Saccharomyces cerevisiae Small ribosomal subunit protein eS24B (RPS24B) [P0CX32]

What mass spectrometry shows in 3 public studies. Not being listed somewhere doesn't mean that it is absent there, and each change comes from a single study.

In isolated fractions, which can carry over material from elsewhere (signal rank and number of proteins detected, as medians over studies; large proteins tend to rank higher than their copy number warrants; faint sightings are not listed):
cultured cells, chromatin — rank 23 of 4000 (1 study)

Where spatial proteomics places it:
ribosome — yeast cells

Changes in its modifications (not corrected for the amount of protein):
S14 phosphorylation (P0CX32): Saccharomyces cerevisiae BY4741 cells; starvation vs exponential growth: quantified only in Exponential (n=2)